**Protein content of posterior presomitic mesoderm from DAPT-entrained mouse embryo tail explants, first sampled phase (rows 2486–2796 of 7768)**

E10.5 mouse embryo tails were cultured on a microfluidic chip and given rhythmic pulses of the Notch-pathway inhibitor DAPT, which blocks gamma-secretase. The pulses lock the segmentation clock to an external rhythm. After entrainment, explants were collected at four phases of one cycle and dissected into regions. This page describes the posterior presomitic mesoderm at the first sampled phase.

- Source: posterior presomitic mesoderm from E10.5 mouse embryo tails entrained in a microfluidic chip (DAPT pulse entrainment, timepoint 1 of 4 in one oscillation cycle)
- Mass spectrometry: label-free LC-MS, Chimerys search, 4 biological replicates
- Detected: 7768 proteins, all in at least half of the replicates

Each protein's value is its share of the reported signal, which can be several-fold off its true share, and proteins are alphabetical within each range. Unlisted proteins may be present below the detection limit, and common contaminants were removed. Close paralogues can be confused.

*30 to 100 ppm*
gene,protein
Aak1,AP2-associated protein kinase 1
Aars2,"Alanine--tRNA ligase, mitochondrial"
Abraxas2,BRISC complex subunit Abro1
Acad8,"Acyl-Coenzyme A dehydrogenase family, member 8"
Acadsb,"Acyl-Coenzyme A dehydrogenase, short/branched chain"
Acat1,"Acetyl-CoA acetyltransferase, mitochondrial"
Acat2,"Acetyl-CoA acetyltransferase, cytosolic"
Acyp1,Acylphosphatase
Adgrl2,Adhesion G protein-coupled receptor L2
Adi1,Acireductone dioxygenase
Afg2a,ATPase family gene 2 protein homolog A
Afp,Alpha-fetoprotein
Ahcyl1,S-adenosylhomocysteine hydrolase-like protein 1
Aldh1b1,"Aldehyde dehydrogenase X, mitochondrial"
Aldh4a1,"Delta-1-pyrroline-5-carboxylate dehydrogenase, mitochondrial"
Alpl,Alkaline phosphatase
Amt,Aminomethyltransferase
Anxa4,Annexin A4
Ap1m1,AP-1 complex subunit mu-1
Ap3m1,Putative uncharacterized protein
Arg1,Arginase-1
Arhgap10,Rho GTPase-activating protein 10
Arhgap17,Rho GTPase-activating protein 17
Arid1b,AT-rich interactive domain-containing protein 1B
Arl8b,ADP-ribosylation factor-like protein 8B
Arpp19,cAMP-regulated phosphoprotein 19
Atad1,Outer mitochondrial transmembrane helix translocase
Atg2b,Autophagy-related protein 2 homolog B
Atp13a1,Endoplasmic reticulum transmembrane helix translocase
Atp5mj,"ATP synthase F(0) complex subunit j, mitochondrial"
Atp6v0d1,V-type proton ATPase subunit d 1
Atp6v1c1,V-type proton ATPase subunit C 1
Atp6v1g1,V-type proton ATPase subunit G 1
Bmp7,Bone morphogenetic protein 7
Brd1,Bromodomain-containing protein 1
Brk1,Protein BRICK1
Bub1b,Mitotic checkpoint serine/threonine-protein kinase BUB1 beta
Carnmt1,Carnosine N-methyltransferase
Cbl,E3 ubiquitin-protein ligase CBL
Cbx2,Chromobox protein homolog 2
Ccdc22,Coiled-coil domain-containing protein 22
Ccdc9,Coiled-coil domain-containing protein 9
Cd2bp2,MKIAA1178 protein
Cdc27,Cell division cycle protein 27 homolog
Cdk13,Cyclin-dependent kinase 13
Cdk2ap1,Cyclin-dependent kinase 2-associated protein 1
Cdk9,Cyclin-dependent kinase 9
Cemip2,Cell surface hyaluronidase
Cenpv,Centromere protein V
Cep170,Centrosomal protein of 170 kDa
Chchd6,MICOS complex subunit Mic25
Ciao1,Probable cytosolic iron-sulfur protein assembly protein CIAO1
Cks1b,Cyclin-dependent kinases regulatory subunit 1
Cks2,Cyclin-dependent kinases regulatory subunit 2
Cmas,Cytidine monophospho-N-acetylneuraminic acid synthetase
Coa7,Cytochrome c oxidase assembly factor 7
Coasy,Bifunctional coenzyme A synthase
Cog1,Conserved oligomeric Golgi complex subunit 1
Crlf3,Cytokine receptor-like factor 3
Crot,Peroxisomal carnitine O-octanoyltransferase
Ctc1,CST complex subunit CTC1
Ctdspl2,CTD small phosphatase-like protein 2
Cyria,CYFIP-related Rac1 interactor A
Dck,Deoxycytidine kinase
Dcp1a,mRNA-decapping enzyme 1A
Ddx24,ATP-dependent RNA helicase DDX24
Ddx52,Probable ATP-dependent RNA helicase DDX52
Dnaaf10,Dynein axonemal assembly factor 10
Dnaja3,"DnaJ homolog subfamily A member 3, mitochondrial"
Dnajc11,DnaJ homolog subfamily C member 11
Dpy30,Protein dpy-30 homolog
Dus3l,tRNA-dihydrouridine(47) synthase
Eci2,Enoyl-CoA delta isomerase 2
Ehd4,EH-domain containing 4
Eif2b1,"Eukaryotic translation initiation factor 2B, subunit 1 (Alpha)"
Epha2,Ephrin type-A receptor 2
Eri3,ERI1 exoribonuclease 3
Esyt1,Extended synaptotagmin-1
Exosc2,Exosome complex component RRP4
Fam114a2,Protein FAM114A2
Fbxw11,MKIAA0696 protein
Fhod1,FH1/FH2 domain-containing protein 1
Flot1,Flotillin-1
Fnbp4,Formin binding protein 4
Fnta,Putative uncharacterized protein
Focad,Focadhesin
Fsd1l,FSD1-like protein
Gabarapl2,Gamma-aminobutyric acid receptor-associated protein-like 2
Gga2,Putative uncharacterized protein
Gmppb,Mannose-1-phosphate guanylyltransferase catalytic subunit beta
Gng2,Guanine nucleotide-binding protein G(I)/G(S)/G(O) subunit gamma-2
Gnpda1,Glucosamine-6-phosphate deaminase 1
Golga3,Golgin subfamily A member 3
Grk2,Protein-serine/threonine kinase
Gtf3c3,"General transcription factor IIIC, polypeptide 3"
Gxylt1,Glucoside xylosyltransferase 1
H1f3,H15 domain-containing protein
Hacd3,Very-long-chain (3R)-3-hydroxyacyl-CoA dehydratase 3
Herc2,E3 ubiquitin-protein ligase HERC2
Herc4,Probable E3 ubiquitin-protein ligase HERC4
Hibch,"3-hydroxyisobutyryl-CoA hydrolase, mitochondrial"
Hmbs,Porphobilinogen deaminase
Hmg20a,High mobility group protein 20A
Homer3,Homer protein homolog 3
Hoxc13,Homeobox protein Hox-C13
Hpcal1,Hippocalcin-like protein 1
Hsd17b11,Estradiol 17-beta-dehydrogenase 11
Hspa1b,Heat shock protein 1B
Hypk,Huntingtin-interacting protein K
Impdh1,Inosine-5'-monophosphate dehydrogenase
Ints6,Integrator complex subunit 6
Iqcb1,IQ calmodulin-binding motif-containing protein 1
Irf2bp2,Interferon regulatory factor 2-binding protein 2
Jpt1,Jupiter microtubule associated homolog 1
Kdm2a,F-box and leucine-rich repeat protein 11
Kdm3a,Lysine-specific demethylase 3A
Klc2,Kinesin light chain 2
Kmt2a,Histone-lysine N-methyltransferase 2A
Kpna4,Importin subunit alpha-3
Lancl1,Glutathione S-transferase LANCL1
Larp4b,La-related protein 4B
Lgals1,Galectin-1
Lgmn,Legumain
Lss,Lanosterol synthase
Ltv1,Protein LTV1 homolog
Maip1,"m-AAA protease-interacting protein 1, mitochondrial"
Mak16,Protein MAK16 homolog
Mark2,Non-specific serine/threonine protein kinase
Maz,Myc-associated zinc finger protein
Mdp1,Magnesium-dependent phosphatase 1
Mecr,"Enoyl-[acyl-carrier-protein] reductase, mitochondrial"
Med1,Mediator of RNA polymerase II transcription subunit 1
Mettl16,Methyltransferase-like protein
Mib1,Mib1 protein
Mmut,"Methylmalonyl-CoA mutase, mitochondrial"
Mnat1,CDK-activating kinase assembly factor MAT1
Morc3,MORC family CW-type zinc finger protein 3
Morf4l1,Mortality factor 4-like protein 1
Mprip,Myosin phosphatase Rho-interacting protein
Mri1,Methylthioribose-1-phosphate isomerase
Mrpl1,Large ribosomal subunit protein uL1m
Mrpl13,Large ribosomal subunit protein uL13m
Mrpl22,Large ribosomal subunit protein uL22m
Mrpl37,Large ribosomal subunit protein mL37
Mrpl46,Large ribosomal subunit protein mL46
Mrps31,Small ribosomal subunit protein mS31
Mtch1,Mitochondrial carrier homolog 1
Mtf2,Metal-response element-binding transcription factor 2
Mycbp,c-Myc-binding protein
Mycbp2,E3 ubiquitin-protein ligase MYCBP2
Nadk2,"NAD kinase 2, mitochondrial"
Napg,Putative uncharacterized protein
Nck2,Cytoplasmic protein NCK2
Ncstn,MKIAA0253 protein
Ndufa5,NADH dehydrogenase [ubiquinone] 1 alpha subcomplex subunit 5
Ndufa7,NADH dehydrogenase [ubiquinone] 1 alpha subcomplex subunit 7
Ndufa9,"NADH dehydrogenase [ubiquinone] 1 alpha subcomplex subunit 9, mitochondrial"
Ndufaf2,NADH dehydrogenase [ubiquinone] 1 alpha subcomplex assembly factor 2
Ndufb7,NADH dehydrogenase [ubiquinone] 1 beta subcomplex subunit 7
Ndufs7,"NADH dehydrogenase [ubiquinone] iron-sulfur protein 7, mitochondrial"
Ndufs8,"NADH dehydrogenase [ubiquinone] iron-sulfur protein 8, mitochondrial"
Nek7,Serine/threonine-protein kinase Nek7
Nelfa,Putative uncharacterized protein
Nelfb,Negative elongation factor B
Nhlrc2,NHL repeat containing 2
Nipsnap2,Protein NipSnap homolog 2
Nipsnap3b,Protein NipSnap homolog 3B
Nme4,Nucleoside diphosphate kinase
Nol10,Putative uncharacterized protein
Nol11,Nucleolar protein 11
Nop53,Ribosome biogenesis protein NOP53
Nosip,Nitric oxide synthase-interacting protein
Nrp2,Neuropilin-2
Nudcd3,"NudC domain containing 3, isoform CRA_a"
Nup58,Nucleoporin p58/p45
Osbpl1a,Oxysterol-binding protein-related protein 1
Osbpl9,Oxysterol-binding protein
Pald1,Paladin
Pard3,Par-3 (Partitioning defective 3) homolog (C. elegans)
Pccb,"Propionyl-CoA carboxylase beta chain, mitochondrial"
Pcid2,Pcid2 protein
Pclaf,PCNA-associated factor
Pcmtd1,Protein-L-isoaspartate (D-aspartate) O-methyltransferase domain containing 1
Pde12,"2',5'-phosphodiesterase 12"
Pgp,Glycerol-3-phosphate phosphatase
Pgrmc2,Membrane-associated progesterone receptor component 2
Phax,Phosphorylated adapter RNA export protein
Phf3,PHD finger protein 3
Pip4k2b,Phosphatidylinositol 5-phosphate 4-kinase type-2 beta
Plekha5,"Pleckstrin homology domain-containing, family A member 5"
Plod1,"Procollagen-lysine,2-oxoglutarate 5-dioxygenase 1"
Plod3,Multifunctional procollagen lysine hydroxylase and glycosyltransferase LH3
Plpbp,Proline synthase co-transcribed bacterial homolog protein
Pmm2,Phosphomannomutase
Pofut2,Putative uncharacterized protein
Pole,DNA polymerase epsilon catalytic subunit A
Polr1b,DNA-directed RNA polymerase I subunit RPA2
Polr2d,DNA-directed RNA polymerase II subunit RPB4
Polr2i,DNA-directed RNA polymerase II subunit RPB9
Polr3a,DNA-directed RNA polymerase subunit
Pom121,Nuclear envelope pore membrane protein POM 121
Ppcs,Phosphopantothenate--cysteine ligase
Ppie,Peptidyl-prolyl cis-trans isomerase E
Ppil2,RING-type E3 ubiquitin-protein ligase PPIL2
Ppil4,Peptidyl-prolyl cis-trans isomerase-like 4
Pqbp1,Polyglutamine-binding protein 1
Prc1,Protein regulator of cytokinesis 1
Prcc,Papillary renal cell carcinoma (Translocation-associated)
Prcp,Lysosomal Pro-X carboxypeptidase
Prdx5,"Peroxiredoxin-5, mitochondrial"
Prkcd,Protein kinase C delta type
Prkrip1,PRKR-interacting protein 1
Ptgfrn,Prostaglandin F2 receptor negative regulator
Ptn,Pleiotrophin
Ptpn12,Tyrosine-protein phosphatase non-receptor type 12
Pxn,Paxillin
Pycr1,"Pyrroline-5-carboxylate reductase 1, mitochondrial"
Pygl,"Alpha-1,4 glucan phosphorylase"
Q61667,Histone H4
Q9D937,Uncharacterized protein C11orf98 homolog
Rab3gap2,Rab3 GTPase-activating protein non-catalytic subunit
Rab8a,"RAB8A, member RAS oncogene family, isoform CRA_a"
Rabl6,Rab-like protein 6
Rap1a,Rap1A-retro2
Rbfox2,RNA binding protein fox-1 homolog 2
Rcl1,RNA 3'-terminal phosphate cyclase-like protein
Rela,Transcription factor p65
Ric8a,Chaperone Ric-8A
Rilpl1,RILP-like protein 1
Riok1,Serine/threonine-protein kinase RIO1
Riox1,Ribosomal oxygenase 1
Riox2,Ribosomal oxygenase 2
Ripk3,Receptor-interacting serine/threonine-protein kinase 3
Rngtt,mRNA-capping enzyme
Rock1,Rho-associated protein kinase 1
Rpl7l1,Large ribosomal subunit protein uL30-like 1
Rprd1a,Regulation of nuclear pre-mRNA domain-containing protein 1A
Rprd2,Regulation of nuclear pre-mRNA domain-containing protein 2
Rraga,Ras-related GTP-binding protein A
Rragc,Ras-related GTP-binding protein C
Rsrc2,Arginine/serine-rich coiled-coil protein 2
Sall3,Sal-like protein 3
Sap30bp,SAP30-binding protein
Scyl1,N-terminal kinase-like protein
Sdad1,Protein SDA1 homolog
Sdc1,Syndecan
Sdcbp,Syntenin-1
Sde2,Splicing regulator SDE2
Sec63,Translocation protein SEC63 homolog
Setd3,Actin-histidine N-methyltransferase
Sf3b4,Splicing factor 3B subunit 4
Sh3pxd2b,SH3 and PX domain-containing protein 2B
Slc25a1,"Tricarboxylate transport protein, mitochondrial"
Slc25a10,Mitochondrial dicarboxylate carrier
Smap1,Stromal membrane-associated protein 1
Smarcd2,SWI/SNF-related matrix-associated actin-dependent regulator of chromatin subfamily D member 2
Smpd4,Sphingomyelin phosphodiesterase 4
Sparcl1,SPARC-like protein 1
Spart,Spartin
Spc25,Kinetochore protein Spc25
Spice1,Spindle and centriole-associated protein 1
Sptbn2,Spectrin beta chain
Srcap,Snf2-related CREBBP activator protein
Srp19,Putative uncharacterized protein
Stn1,CST complex subunit STN1
Swi5,DNA repair protein SWI5 homolog
Terf2,Telomeric repeat-binding factor 2
Tex30,Testis-expressed protein 30
Thada,tRNA (32-2'-O)-methyltransferase regulator THADA
Thumpd3,tRNA (guanine(6)-N(2))-methyltransferase THUMP3
Tia1,Cytotoxic granule associated RNA binding protein TIA1
Timeless,Protein timeless homolog
Timm9,Mitochondrial import inner membrane translocase subunit Tim9
Tm9sf3,Transmembrane 9 superfamily member
Tmed1,Transmembrane emp24 domain-containing protein 1
Tmem214,Transmembrane protein 214
Tmx2,Thioredoxin-related transmembrane protein 2
Tomm22,Mitochondrial import receptor subunit TOM22 homolog
Trip10,Cdc42-interacting protein 4
Ttf2,Transcription termination factor 2
Tti1,TELO2-interacting protein 1 homolog
Ttk,Dual specificity protein kinase TTK
Ublcp1,Ubiquitin-like domain-containing CTD phosphatase 1
Usp24,Ubiquitin carboxyl-terminal hydrolase 24
Utp11,Probable U3 small nucleolar RNA-associated protein 11
Utp25,U3 small nucleolar RNA-associated protein 25 homolog
Utp3,Something about silencing protein 10
Utp4,U3 small nucleolar RNA-associated protein 4 homolog
Virma,RIKEN cDNA 1110037F02 gene
Vps11,Vacuolar protein sorting-associated protein 11 homolog
Vps26a,Vacuolar protein sorting-associated protein 26A
Vps26b,Vacuolar protein sorting-associated protein 26B
Vps28,Vacuolar protein sorting-associated protein 28 homolog
Vps36,Vacuolar protein-sorting-associated protein 36
Vwa2,von Willebrand factor A domain-containing protein 2
Wdr11,"Bromodomain and WD repeat domain containing 2, isoform CRA_a"
Wdr4,tRNA (guanine-N(7)-)-methyltransferase non-catalytic subunit WDR4
Wdr46,WD repeat-containing protein 46
Wdr70,WD repeat-containing protein 70
Wrnip1,ATPase WRNIP1
Wtap,"MCG16685, isoform CRA_d"
Ythdc1,YTH domain-containing protein 1
Zc2hc1a,Zinc finger C2HC domain-containing protein 1A
Zc3h13,Zinc finger CCCH domain-containing protein 13
Zfp622,Cytoplasmic 60S subunit biogenesis factor ZNF622
Znf219,Zinc finger protein 219
Znf330,Zinc finger protein 330
Znf516,Zinc finger protein 516
Znf629,Zinc finger protein 629
Znf771,Zinc finger protein 771
Zpr1,Zinc finger protein ZPR1